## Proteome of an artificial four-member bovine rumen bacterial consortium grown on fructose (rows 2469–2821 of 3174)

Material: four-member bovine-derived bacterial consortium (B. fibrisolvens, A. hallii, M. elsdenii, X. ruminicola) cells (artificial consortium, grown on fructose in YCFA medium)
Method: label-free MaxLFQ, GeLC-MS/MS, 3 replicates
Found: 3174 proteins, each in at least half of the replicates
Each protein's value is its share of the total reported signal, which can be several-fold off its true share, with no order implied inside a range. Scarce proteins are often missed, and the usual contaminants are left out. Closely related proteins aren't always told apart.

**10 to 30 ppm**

| id | description | organism |
| --- | --- | --- |
| AVO73513.1 | YraN family protein | Megasphaera elsdenii |
| AVO73536.1 | YigZ family protein | Megasphaera elsdenii |
| AVO73564.1 | translation initiation factor IF-2 | Megasphaera elsdenii |
| AVO73588.1 | 23S rRNA (guanosine(2251)-2'-O)-methyltransferase RlmB | Megasphaera elsdenii |
| AVO73599.1 | CRISPR system precrRNA processing endoribonuclease RAMP protein Cas6 | Megasphaera elsdenii |
| AVO73635.1 | alpha/beta hydrolase | Megasphaera elsdenii |
| AVO73642.1 | pyruvate kinase | Megasphaera elsdenii |
| AVO73657.1 | esterase | Megasphaera elsdenii |
| AVO73683.1 | CBS domain-containing protein | Megasphaera elsdenii |
| AVO73774.1 | LPS export ABC transporter ATP-binding protein | Megasphaera elsdenii |
| AVO73785.1 | acyl-ACP--UDP-N-acetylglucosamine O-acyltransferase | Megasphaera elsdenii |
| AVO73812.1 | energy-coupling factor transporter ATPase | Megasphaera elsdenii |
| AVO73815.1 | ferrous iron transport protein A | Megasphaera elsdenii |
| AVO73841.1 | RnfABCDGE type electron transport complex subunit D | Megasphaera elsdenii |
| AVO73919.1 | DUF951 domain-containing protein | Megasphaera elsdenii |
| AVO73924.1 | DNA-binding response regulator | Megasphaera elsdenii |
| AVO73940.1 | type 1 glutamine amidotransferase | Megasphaera elsdenii |
| AVO73967.1 | putative selenium-dependent hydroxylase accessory protein YqeC | Megasphaera elsdenii |
| AVO74008.1 | thioesterase | Megasphaera elsdenii |
| AVO74016.1 | hypothetical protein C6362_03115 | Megasphaera elsdenii |
| AVO74139.1 | efflux RND transporter periplasmic adaptor subunit | Megasphaera elsdenii |
| AVO74154.1 | hydratase | Megasphaera elsdenii |
| AVO74174.1 | 16S rRNA (guanine(527)-N(7))-methyltransferase RsmG | Megasphaera elsdenii |
| AVO74225.1 | oligopeptide transporter, OPT family | Megasphaera elsdenii |
| AVO74265.1 | putative selenate reductase subunit YgfK | Megasphaera elsdenii |
| AVO74318.1 | carbon starvation protein A | Megasphaera elsdenii |
| AVO74366.1 | MetQ/NlpA family ABC transporter substrate-binding protein | Megasphaera elsdenii |
| AVO74491.1 | carbamoyl-phosphate synthase large subunit | Megasphaera elsdenii |
| AVO74527.1 | glutamine--fructose-6-phosphate transaminase (isomerizing) | Megasphaera elsdenii |
| AVO74535.1 | RluA family pseudouridine synthase | Megasphaera elsdenii |
| AVO74560.1 | hypothetical protein C6362_06235 | Megasphaera elsdenii |
| AVO74594.1 | homoserine dehydrogenase | Megasphaera elsdenii |
| AVO74680.1 | hypothetical protein C6362_06915 | Megasphaera elsdenii |
| AVO74746.1 | hypothetical protein C6362_07290 | Megasphaera elsdenii |
| AVO74749.1 | hypothetical protein C6362_07305 | Megasphaera elsdenii |
| AVO74776.1 | radical SAM protein | Megasphaera elsdenii |
| AVO74780.1 | peptidase M16 | Megasphaera elsdenii |
| AVO74802.1 | acyl-CoA dehydrogenase | Megasphaera elsdenii |
| AVO74808.1 | endopeptidase La | Megasphaera elsdenii |
| AVO74809.1 | YihA family ribosome biogenesis GTP-binding protein | Megasphaera elsdenii |
| AVO74840.1 | UTP--glucose-1-phosphate uridylyltransferase | Megasphaera elsdenii |
| AVO74854.1 | carboxymuconolactone decarboxylase family protein | Megasphaera elsdenii |
| AVO74957.1 | thioether cross-link-forming SCIFF peptide maturase | Megasphaera elsdenii |
| AVO75114.1 | peptidase U32 | Megasphaera elsdenii |
| AVO75118.1 | 1,4-alpha-glucan branching protein GlgB | Megasphaera elsdenii |
| AVO75174.1 | XRE family transcriptional regulator | Megasphaera elsdenii |
| AVO75198.1 | glycine--tRNA ligase subunit beta | Megasphaera elsdenii |
| AVO75278.1 | hypothetical protein C6362_10170 | Megasphaera elsdenii |
| AVO75344.1 | methylated-DNA--[protein]-cysteine S-methyltransferase | Megasphaera elsdenii |
| AVO75374.1 | anaerobic sulfite reductase subunit B | Megasphaera elsdenii |
| AVO75378.1 | transcriptional repressor LexA | Megasphaera elsdenii |
| AVO75440.1 | amidophosphoribosyltransferase | Megasphaera elsdenii |
| AVO75461.1 | chorismate mutase | Megasphaera elsdenii |
| AVO75544.1 | DNA mismatch repair protein MutS | Megasphaera elsdenii |
| CCC73735.1 | aluminum resistance protein | Megasphaera elsdenii |
| CCC74192.1 | glucose-1-phosphate adenylyltransferase | Megasphaera elsdenii |
| CS1D02G313800.2 |  |  |
| CS2A02G247300.3 |  |  |
| CS2A02G537100.1 |  |  |
| CS3A02G264700.1 |  |  |
| CS5A02G014400.2 |  |  |
| CS5A02G024900.1 |  |  |
| CS5A02G482800.1 |  |  |
| CS5B02G356300.1 |  |  |
| CS7A02G036200.1 |  |  |
| CS7A02G278300.1 |  |  |
| CS7A02G547500.1 |  |  |
| CS7B02G283000.1 |  |  |
| CS7D02G066500.1 |  |  |
| SHH03549.1 | 23S rRNA (pseudouridine1915-N3)-methyltransferase | Butyrivibrio fibrisolvens |
| SHH06296.1 | O-acetyl-ADP-ribose deacetylase (regulator of RNase III), contains Macro domain | Butyrivibrio fibrisolvens |
| SHH07160.1 | Glycosyl hydrolase family 115 | Butyrivibrio fibrisolvens |
| SHH12339.1 | beta-galactosidase | Butyrivibrio fibrisolvens |
| SHH13989.1 | putative aldouronate transport system substrate-binding protein | Butyrivibrio fibrisolvens |
| SHH41431.1 | hypothetical protein SAMN02745229_00382 | Butyrivibrio fibrisolvens |
| SHH44599.1 | hypothetical protein SAMN02745229_00463 | Butyrivibrio fibrisolvens |
| SHH45074.1 | HD domain-containing protein | Butyrivibrio fibrisolvens |
| SHH48893.1 | zinc-ribbon domain-containing protein | Butyrivibrio fibrisolvens |
| SHH52577.1 | flagellar motor switch protein FliN/FliY | Butyrivibrio fibrisolvens |
| SHH53531.1 | Uncharacterized conserved protein YgiM, contains N-terminal SH3 domain, DUF1202 family | Butyrivibrio fibrisolvens |
| SHH53697.1 | shikimate dehydrogenase | Butyrivibrio fibrisolvens |
| SHH54618.1 | dTDP-4-dehydrorhamnose reductase | Butyrivibrio fibrisolvens |
| SHH58718.1 | Muramoyltetrapeptide carboxypeptidase LdcA (peptidoglycan recycling) | Butyrivibrio fibrisolvens |
| SHH68169.1 | Hydrogenase maturation factor | Butyrivibrio fibrisolvens |
| SHH68683.1 | tRNA (cytidine/uridine-2'-O-)-methyltransferase | Butyrivibrio fibrisolvens |
| SHH68707.1 | exonuclease, DNA polymerase III, epsilon subunit family | Butyrivibrio fibrisolvens |
| SHH69073.1 | putative multiple sugar transport system permease protein | Butyrivibrio fibrisolvens |
| SHH69101.1 | putative multiple sugar transport system permease protein | Butyrivibrio fibrisolvens |
| SHH83003.1 | Cysteine-rich secretory protein family protein | Butyrivibrio fibrisolvens |
| SHH83578.1 | hypothetical protein SAMN02745229_00942 | Butyrivibrio fibrisolvens |
| SHH83645.1 | polyphosphate kinase | Butyrivibrio fibrisolvens |
| SHH83731.1 | hypothetical protein SAMN02745229_00947 | Butyrivibrio fibrisolvens |
| SHH87936.1 | MutS domain V | Butyrivibrio fibrisolvens |
| SHH87959.1 | ribonuclease HI | Butyrivibrio fibrisolvens |
| SHH88049.1 | diguanylate cyclase (GGDEF) domain-containing protein | Butyrivibrio fibrisolvens |
| SHH88411.1 | ABC-2 type transport system permease protein | Butyrivibrio fibrisolvens |
| SHH88871.1 | penicillin-binding protein 2 | Butyrivibrio fibrisolvens |
| SHH89281.1 | putative multiple sugar transport system permease protein | Butyrivibrio fibrisolvens |
| SHH90440.1 | DNA-binding response regulator, OmpR family, contains REC and winged-helix (wHTH) domain | Butyrivibrio fibrisolvens |
| SHH90745.1 | Methyltransferase domain-containing protein | Butyrivibrio fibrisolvens |
| SHH90846.1 | Cytidine and deoxycytidylate deaminase zinc-binding region | Butyrivibrio fibrisolvens |
| SHH90958.1 | hypothetical protein SAMN02745229_01171 | Butyrivibrio fibrisolvens |
| SHH92857.1 | hypothetical protein SAMN02745229_01197 | Butyrivibrio fibrisolvens |
| SHH92879.1 | Methyltransferase domain-containing protein | Butyrivibrio fibrisolvens |
| SHH93306.1 | hypothetical protein SAMN02745229_01215 | Butyrivibrio fibrisolvens |
| SHH93959.1 | Short-chain dehydrogenase | Butyrivibrio fibrisolvens |
| SHH94060.1 | hypothetical protein SAMN02745229_01248 | Butyrivibrio fibrisolvens |
| SHH94278.1 | hypothetical protein SAMN02745229_01261 | Butyrivibrio fibrisolvens |
| SHH94327.1 | ribosomal protein S12 methylthiotransferase | Butyrivibrio fibrisolvens |
| SHI02882.1 | hypothetical protein SAMN02745229_01304 | Butyrivibrio fibrisolvens |
| SHI03214.1 | beta-1,4-mannosyl-glycoprotein beta-1,4-N-acetylglucosaminyltransferase | Butyrivibrio fibrisolvens |
| SHI04700.1 | zinc-ribbon domain-containing protein | Butyrivibrio fibrisolvens |
| SHI11432.1 | multiple sugar transport system substrate-binding protein | Butyrivibrio fibrisolvens |
| SHI11599.1 | alpha-galactosidase | Butyrivibrio fibrisolvens |
| SHI11761.1 | hypothetical protein SAMN02745229_01521 | Butyrivibrio fibrisolvens |
| SHI13046.1 | Capsular polysaccharide biosynthesis protein | Butyrivibrio fibrisolvens |
| SHI13142.1 | Glycosyltransferase, GT2 family | Butyrivibrio fibrisolvens |
| SHI13362.1 | His Kinase A (phospho-acceptor) domain-containing protein | Butyrivibrio fibrisolvens |
| SHI13571.1 | ADP-ribose pyrophosphatase | Butyrivibrio fibrisolvens |
| SHI15118.1 | CoA-substrate-specific enzyme activase, putative | Butyrivibrio fibrisolvens |
| SHI15275.1 | hypothetical protein SAMN02745229_01689 | Butyrivibrio fibrisolvens |
| SHI15326.1 | chemotaxis protein CheD | Butyrivibrio fibrisolvens |
| SHI15569.1 | hypothetical protein SAMN02745229_01718 | Butyrivibrio fibrisolvens |
| SHI15579.1 | Protein of unknown function | Butyrivibrio fibrisolvens |
| SHI15612.1 | flagellum-specific ATP synthase | Butyrivibrio fibrisolvens |
| SHI15621.1 | type III secretion apparatus protein, HrpE/YscL family | Butyrivibrio fibrisolvens |
| SHI15833.1 | xanthine phosphoribosyltransferase | Butyrivibrio fibrisolvens |
| SHI15909.1 | Glyoxylase, beta-lactamase superfamily II | Butyrivibrio fibrisolvens |
| SHI16050.1 | Putative transposase, YhgA-like | Butyrivibrio fibrisolvens |
| SHI17233.1 | 3-hydroxyacyl-[acyl-carrier-protein] dehydratase | Butyrivibrio fibrisolvens |
| SHI17648.1 | raffinose/stachyose/melibiose transport system permease protein | Butyrivibrio fibrisolvens |
| SHI17709.1 | two component transcriptional regulator, LytTR family | Butyrivibrio fibrisolvens |
| SHI17771.1 | diguanylate cyclase (GGDEF) domain-containing protein | Butyrivibrio fibrisolvens |
| SHI17792.1 | arabinogalactan endo-1,4-beta-galactosidase | Butyrivibrio fibrisolvens |
| SHI18432.1 | ATPase components of ABC transporters with duplicated ATPase domains | Butyrivibrio fibrisolvens |
| SHI18782.1 | hypothetical protein SAMN02745229_01973 | Butyrivibrio fibrisolvens |
| SHI18809.1 | Histidinol-phosphate/aromatic aminotransferase or cobyric acid decarboxylase | Butyrivibrio fibrisolvens |
| SHI19981.1 | pectinesterase | Butyrivibrio fibrisolvens |
| SHI20330.1 | hypothetical protein SAMN02745229_02035 | Butyrivibrio fibrisolvens |
| SHI20481.1 | excinuclease ABC subunit A | Butyrivibrio fibrisolvens |
| SHI20489.1 | Excinuclease ABC subunit B | Butyrivibrio fibrisolvens |
| SHI20643.1 | Protein of unknown function | Butyrivibrio fibrisolvens |
| SHI21811.1 | tRNA-Thr(GGU) m(6)t(6)A37 methyltransferase TsaA | Butyrivibrio fibrisolvens |
| SHI22243.1 | hypothetical protein SAMN02745229_02162 | Butyrivibrio fibrisolvens |
| SHI22509.1 | PD-(D/E)XK nuclease superfamily protein | Butyrivibrio fibrisolvens |
| SHI22517.1 | hypothetical protein SAMN02745229_02196 | Butyrivibrio fibrisolvens |
| SHI23171.1 | 16S rRNA pseudouridine516 synthase | Butyrivibrio fibrisolvens |
| SHI23190.1 | recombination protein U | Butyrivibrio fibrisolvens |
| SHI23258.1 | radical SAM family uncharacterized protein | Butyrivibrio fibrisolvens |
| SHI23289.1 | 3-methyladenine DNA glycosylase AlkD | Butyrivibrio fibrisolvens |
| SHI23355.1 | putative HD superfamily hydrolase of NAD metabolism | Butyrivibrio fibrisolvens |
| SHI24118.1 | hypothetical protein SAMN02745229_02310 | Butyrivibrio fibrisolvens |
| SHI24240.1 | ATP-binding cassette, subfamily F, member 3 | Butyrivibrio fibrisolvens |
| SHI24588.1 | hypothetical protein SAMN02745229_02364 | Butyrivibrio fibrisolvens |
| SHI24994.1 | DNA-binding transcriptional regulator, ArsR family | Butyrivibrio fibrisolvens |
| SHI25079.1 | 8-oxo-dGTP diphosphatase | Butyrivibrio fibrisolvens |
| SHI25125.1 | Protein N-acetyltransferase, RimJ/RimL family | Butyrivibrio fibrisolvens |
| SHI25366.1 | large subunit ribosomal protein L31 | Butyrivibrio fibrisolvens |
| SHI25975.1 | TatD DNase family protein | Butyrivibrio fibrisolvens |
| SHI27131.1 | translation initiation factor IF-1 | Butyrivibrio fibrisolvens |
| SHI27311.1 | AraC family transcriptional regulator | Butyrivibrio fibrisolvens |
| SHI27334.1 | uncharacterized protein SAMN02745229_02637 | Butyrivibrio fibrisolvens |
| SHI27903.1 | Ribosomal protein S18 acetylase RimI | Butyrivibrio fibrisolvens |
| SHI28064.1 | Protein N-acetyltransferase, RimJ/RimL family | Butyrivibrio fibrisolvens |
| SHI28302.1 | Glycosyltransferase, GT2 family | Butyrivibrio fibrisolvens |
| SHI28321.1 | teichoic acid transport system ATP-binding protein | Butyrivibrio fibrisolvens |
| SHI28444.1 | Tetratricopeptide repeat-containing protein | Butyrivibrio fibrisolvens |
| SHI29102.1 | Uncharacterized membrane protein YesL | Butyrivibrio fibrisolvens |
| SHI29135.1 | SH3 domain-containing protein | Butyrivibrio fibrisolvens |
| SHI29299.1 | tRNA nucleotidyltransferase (CCA-adding enzyme) | Butyrivibrio fibrisolvens |
| SHI29355.1 | Ribosomal 50S subunit-recycling heat shock protein, contains S4 domain | Butyrivibrio fibrisolvens |
| SHI29865.1 | protein of unknown function | Butyrivibrio fibrisolvens |
| SHI29969.1 | Cell wall-associated hydrolase, NlpC family | Butyrivibrio fibrisolvens |
| SHI31579.1 | CDP-6-deoxy-D-xylo-4-hexulose-3-dehydrase | Butyrivibrio fibrisolvens |
| SHI34827.1 | 16S rRNA (cytidine1402-2'-O)-methyltransferase | Butyrivibrio fibrisolvens |
| SHI35931.1 | beta-glucosidase | Butyrivibrio fibrisolvens |
| SHI36158.1 | Membrane-bound metallopeptidase | Butyrivibrio fibrisolvens |
| SHI36521.1 | Membrane protein implicated in regulation of membrane protease activity | Butyrivibrio fibrisolvens |
| SHI38116.1 | mannose-6-phosphate isomerase, type 1 | Butyrivibrio fibrisolvens |
| SHI42288.1 | oligopeptide transport system ATP-binding protein | Butyrivibrio fibrisolvens |
| SHI44005.1 | hypothetical protein SAMN02745229_03097 | Butyrivibrio fibrisolvens |
| SHI45841.1 | hypothetical protein SAMN02745229_03113 | Butyrivibrio fibrisolvens |
| SHI46711.1 | DNA-binding transcriptional regulator YhcF, GntR family | Butyrivibrio fibrisolvens |
| SHI50315.1 | ribonucleoside-triphosphate reductase class III catalytic subunit | Butyrivibrio fibrisolvens |
| SHI51755.1 | cell division protease FtsH | Butyrivibrio fibrisolvens |
| SHI55427.1 | hypothetical protein SAMN02745229_03262 | Butyrivibrio fibrisolvens |
| SHI56103.1 | DNA replication and repair protein RecF | Butyrivibrio fibrisolvens |
| SHI56600.1 | 16S rRNA (guanine527-N7)-methyltransferase | Butyrivibrio fibrisolvens |
| SHI60454.1 | Nucleotidyl transferase AbiEii toxin, Type IV TA system | Butyrivibrio fibrisolvens |
| SHI62840.1 | hypothetical protein SAMN02745229_03375 | Butyrivibrio fibrisolvens |
| SHI63137.1 | 8-oxo-dGTP diphosphatase | Butyrivibrio fibrisolvens |
| SHI66632.1 | Diadenosine tetraphosphate (Ap4A) hydrolase | Butyrivibrio fibrisolvens |
| SHI69680.1 | LacI family transcriptional regulator, purine nucleotide synthesis repressor | Butyrivibrio fibrisolvens |
| SHI72208.1 | hypothetical protein SAMN02745229_03517 | Butyrivibrio fibrisolvens |
| SHI74693.1 | DNA-binding response regulator, OmpR family, contains REC and winged-helix (wHTH) domain | Butyrivibrio fibrisolvens |
| SHI74872.1 | GTPase, G3E family | Butyrivibrio fibrisolvens |
| SHI78345.1 | Acetyltransferase (GNAT) family protein | Butyrivibrio fibrisolvens |
| SHI78446.1 | protein of unknown function | Butyrivibrio fibrisolvens |
| SHI78513.1 | hypothetical protein SAMN02745229_03625 | Butyrivibrio fibrisolvens |
| SHI78720.1 | protein of unknown function | Butyrivibrio fibrisolvens |
| SHI80241.1 | ABC-type Na+ efflux pump, permease component | Butyrivibrio fibrisolvens |
| SHI80502.1 | RND family efflux transporter, MFP subunit | Butyrivibrio fibrisolvens |
| SHI84609.1 | chemotaxis protein methyltransferase CheR | Butyrivibrio fibrisolvens |
| SHI84769.1 | electron transport complex protein RnfD | Butyrivibrio fibrisolvens |
| SHI84974.1 | electron transport complex, RnfABCDGE type, B subunit | Butyrivibrio fibrisolvens |
| SHI88663.1 | UDP-2-acetamido-2,6-beta-L-arabino-hexul-4-ose reductase | Butyrivibrio fibrisolvens |
| SHI90744.1 | putative aldouronate transport system substrate-binding protein | Butyrivibrio fibrisolvens |
| SHI94845.1 | hypothetical protein SAMN02745229_03879 | Butyrivibrio fibrisolvens |
| SHI95455.1 | 6-phosphofructokinase 1 | Butyrivibrio fibrisolvens |
| SHI95495.1 | amidophosphoribosyltransferase | Butyrivibrio fibrisolvens |
| SHI96669.1 | hypothetical protein SAMN02745229_03905 | Butyrivibrio fibrisolvens |
| SHI97392.1 | hypothetical protein SAMN02745229_03921, partial | Butyrivibrio fibrisolvens |
| SHI97964.1 | putative ATPase | Butyrivibrio fibrisolvens |
| SHJ02176.1 | hypothetical protein SAMN02745229_03984 | Butyrivibrio fibrisolvens |
| SHJ04542.1 | Uncharacterized protein YPO0396 | Butyrivibrio fibrisolvens |
| SHJ05297.1 | Putative cell wall binding repeat-containing protein | Butyrivibrio fibrisolvens |
| SHJ06220.1 | Murein DD-endopeptidase MepM and murein hydrolase activator NlpD, contain LysM domain | Butyrivibrio fibrisolvens |
| SHJ06669.1 | Helix-turn-helix domain-containing protein | Butyrivibrio fibrisolvens |
| SHJ06721.1 | hypothetical protein SAMN02745229_04050 | Butyrivibrio fibrisolvens |
| WP_005344640.1 | 30S ribosomal protein S9 | Anaerobutyricum hallii |
| WP_005347537.1 | 50S ribosomal protein L14 |  |
| WP_006950479.1 | DUF4295 domain-containing protein |  |
| WP_013063003.1 | isoleucine--tRNA ligase | Prevotella ruminicola |
| WP_013063025.1 | HEPN domain-containing protein |  |
| WP_013063035.1 | virulence protein | Prevotella ruminicola |
| WP_013063066.1 | RidA family protein | Prevotella ruminicola |
| WP_013063099.1 | GntR family transcriptional regulator |  |
| WP_013063185.1 | RNA methyltransferase |  |
| WP_013063291.1 | tRNA (adenosine(37)-N6)-threonylcarbamoyltransferase complex dimerization subunit type 1 TsaB |  |
| WP_013063292.1 | HAD family phosphatase | Prevotella ruminicola |
| WP_013063324.1 | TonB-dependent receptor | Prevotella ruminicola |
| WP_013063335.1 | RagB/SusD family nutrient uptake outer membrane protein | Prevotella ruminicola |
| WP_013063336.1 | response regulator | Prevotella ruminicola |
| WP_013063349.1 | thiamine-phosphate kinase |  |
| WP_013063374.1 | tetratricopeptide repeat protein | Prevotella ruminicola |
| WP_013063445.1 | homoserine O-succinyltransferase |  |
| WP_013063469.1 | L-rhamnose isomerase | Prevotella ruminicola |
| WP_013063473.1 | alpha-galactosidase | Prevotella ruminicola |
| WP_013063490.1 | hypothetical protein | Prevotella ruminicola |
| WP_013063507.1 | beta-glycosidase | Prevotella ruminicola |
| WP_013063527.1 | adenine phosphoribosyltransferase |  |
| WP_013063552.1 | glycosyl hydrolase family 3 | Prevotella ruminicola |
| WP_013063633.1 | TetR/AcrR family transcriptional regulator |  |
| WP_013063638.1 | transcription elongation factor GreA |  |
| WP_013063685.1 | ABC transporter ATP-binding protein |  |
| WP_013063706.1 | histidine-type phosphatase | Prevotella ruminicola |
| WP_013063775.1 | peptidase S41 | Prevotella ruminicola |
| WP_013063792.1 | mannose-6-phosphate isomerase |  |
| WP_013063830.1 | GTP cyclohydrolase I FolE |  |
| WP_013063864.1 | RagB/SusD family nutrient uptake outer membrane protein | Prevotella ruminicola |
| WP_013063884.1 | riboflavin synthase |  |
| WP_013063896.1 | LemA family protein | Prevotella ruminicola |
| WP_013063926.1 | nucleoside deaminase |  |
| WP_013063959.1 | indolepyruvate ferredoxin oxidoreductase | Prevotella ruminicola |
| WP_013064029.1 | dihydroxy-acid dehydratase | Prevotella ruminicola |
| WP_013064042.1 | TonB-dependent receptor | Prevotella ruminicola |
| WP_013064044.1 | HAD family phosphatase |  |
| WP_013064067.1 | hypothetical protein |  |
| WP_013064138.1 | alpha-glucan family phosphorylase | Prevotella ruminicola |
| WP_013064185.1 | 50S ribosomal protein L35 |  |
| WP_013064219.1 | hypothetical protein |  |
| WP_013064248.1 | HIT family protein |  |
| WP_013064282.1 | thiol protease/hemagglutinin prtT | Prevotella ruminicola |
| WP_013064328.1 | hypothetical protein | Prevotella ruminicola |
| WP_013064383.1 | VWA domain-containing protein | Prevotella ruminicola |
| WP_013064429.1 | DNA-directed RNA polymerase subunit beta' | Prevotella ruminicola |
| WP_013064471.1 | D-tyrosyl-tRNA(Tyr) deacylase | Prevotella ruminicola |
| WP_013064474.1 | cell envelope biogenesis protein LolA | Prevotella ruminicola |
| WP_013064503.1 | AMP-binding protein |  |
| WP_013064513.1 | anthranilate phosphoribosyltransferase | Prevotella ruminicola |
| WP_013064518.1 | HU family DNA-binding protein |  |
| WP_013064519.1 | preprotein translocase subunit SecA |  |
| WP_013064549.1 | ABC transporter ATP-binding protein |  |
| WP_013064560.1 | histidine-type phosphatase | Prevotella ruminicola |
| WP_013064566.1 | glycoside hydrolase | Prevotella ruminicola |
| WP_013064589.1 | gamma carbonic anhydrase family protein | Prevotella ruminicola |
| WP_013064592.1 | glutamine--fructose-6-phosphate transaminase (isomerizing) | Prevotella ruminicola |
| WP_013064674.1 | ribosome silencing factor |  |
| WP_013064698.1 | pyridoxal kinase-like protein |  |
| WP_013064730.1 | pyridoxal phosphate-dependent aminotransferase |  |
| WP_013064814.1 | biosynthetic arginine decarboxylase |  |
| WP_013064828.1 | cupin domain-containing protein |  |
| WP_013064908.1 | 50S ribosomal protein L2 |  |
| WP_013064920.1 | DUF58 domain-containing protein | Prevotella ruminicola |
| WP_013064942.1 | RNA polymerase sigma factor RpoD/SigA |  |
| WP_013065014.1 | esterase | Prevotella ruminicola |
| WP_013065015.1 | histidinol-phosphate transaminase | Prevotella ruminicola |
| WP_013065075.1 | beta-galactosidase | Prevotella ruminicola |
| WP_013065131.1 | TetR/AcrR family transcriptional regulator |  |
| WP_013065162.1 | methyltransferase | Prevotella ruminicola |
| WP_013065195.1 | starch-binding protein | Prevotella ruminicola |
| WP_013065274.1 | 30S ribosomal protein S21 |  |
| WP_013065354.1 | 16S rRNA (cytosine(1402)-N(4))-methyltransferase RsmH |  |
| WP_013065457.1 | glycoside hydrolase family 92 protein | Prevotella ruminicola |
| WP_013065465.1 | ribonuclease Y |  |
| WP_013065511.1 | dCMP deaminase family protein |  |
| WP_013065567.1 | permease | Prevotella ruminicola |
| WP_013065569.1 | glyceraldehyde 3-phosphate reductase | Prevotella ruminicola |
| WP_013065587.1 | glutamine synthetase | Prevotella ruminicola |
| WP_013065596.1 | carboxynorspermidine decarboxylase |  |
| WP_013065607.1 | glycosyl hydrolase 43 family protein | Prevotella ruminicola |
| WP_013065628.1 | chorismate synthase | Prevotella ruminicola |
| WP_013065629.1 | NADPH-dependent oxidoreductase | Prevotella ruminicola |
| WP_013065675.1 | pyridoxal phosphate-dependent aminotransferase | Prevotella ruminicola |
| WP_013065678.1 | replicative DNA helicase |  |
| WP_013065733.1 | lipoprotein |  |
| WP_013065746.1 | DUF1573 domain-containing protein |  |
| WP_014014991.1 | phosphatidylserine decarboxylase | Megasphaera elsdenii |
| WP_014016182.1 | iron-containing alcohol dehydrogenase | Megasphaera elsdenii |
| WP_014016309.1 | aminotransferase class I/II-fold pyridoxal phosphate-dependent enzyme | Megasphaera elsdenii |
| WP_014016352.1 | YlxR family protein | Megasphaera elsdenii |
| WP_021907074.1 | BMC domain-containing protein | Anaerobutyricum hallii |
| WP_021907265.1 | aspartate-semialdehyde dehydrogenase |  |
| WP_021907702.1 | Fe-S cluster assembly scaffold protein NifU |  |
| WP_021907751.1 | hypothetical protein |  |
| WP_021908062.1 | 50S ribosomal protein L17 |  |
| WP_028912316.1 | cupin domain-containing protein |  |
| WP_033151026.1 | DNA helicase RecQ |  |
| WP_033151271.1 | DUF4861 domain-containing protein |  |
| WP_036908833.1 | rhamnulose-1-phosphate aldolase |  |
| WP_041385473.1 | S9 family peptidase | Prevotella ruminicola |
| WP_041385494.1 | hypothetical protein | Prevotella ruminicola |
| WP_041385510.1 | MBL fold metallo-hydrolase | Prevotella ruminicola |
| WP_041385523.1 | hypothetical protein | Prevotella ruminicola |
| WP_041385636.1 | type I methionyl aminopeptidase |  |
| WP_041385674.1 | carbamoyl-phosphate synthase (glutamine-hydrolyzing) large subunit | Prevotella ruminicola |
| WP_041385755.1 | four helix bundle protein | Prevotella ruminicola |
| WP_041385890.1 | leucine-rich repeat protein | Prevotella ruminicola |
| WP_041386069.1 | hypothetical protein | Prevotella ruminicola |
| WP_041386167.1 | RagB/SusD family nutrient uptake outer membrane protein | Prevotella ruminicola |
| WP_041386185.1 | hypothetical protein | Prevotella ruminicola |
| WP_041386202.1 | glycoside hydrolase family 95 protein | Prevotella ruminicola |
| WP_041386313.1 | hypothetical protein | Prevotella ruminicola |
| WP_041386363.1 | type I pullulanase | Prevotella ruminicola |
| WP_041386435.1 | tRNA (N6-isopentenyl adenosine(37)-C2)-methylthiotransferase MiaB | Prevotella ruminicola |
| WP_041386771.1 | S9 family peptidase | Prevotella ruminicola |
| WP_049769056.1 | TIR domain-containing protein | Prevotella ruminicola |
| WP_049769118.1 | hypothetical protein | Prevotella ruminicola |
| WP_049769140.1 | hypothetical protein | Prevotella ruminicola |
| WP_049769168.1 | insulinase family protein | Prevotella ruminicola |
| WP_073106970.1 | FAD-dependent oxidoreductase |  |
| WP_074683928.1 | TonB-dependent receptor | Prevotella ruminicola |
| WP_080517204.1 | family 43 glycosylhydrolase | Prevotella ruminicola |
| WP_080517222.1 | arabinosidase | Prevotella ruminicola |
| WP_091860938.1 | acyl-CoA thioesterase |  |
| WP_091861064.1 | outer membrane protein assembly factor BamA |  |
| WP_096240195.1 | pyruvate, phosphate dikinase |  |
| WP_139294819.1 | thiamine phosphate synthase |  |
| WP_143040039.1 | SusC/RagA family TonB-linked outer membrane protein | Prevotella ruminicola |
| WP_143040074.1 | bifunctional UDP-3-O-[3-hydroxymyristoyl] N-acetylglucosamine deacetylase/3-hydroxyacyl-ACP dehydratase |  |
| WP_143040085.1 | DUF5110 domain-containing protein | Prevotella ruminicola |
| WP_143040111.1 | CUB domain-containing protein | Prevotella ruminicola |
| xyl3A | Xylan 1,4-beta-xylosidase | Xylanibacter ruminicola |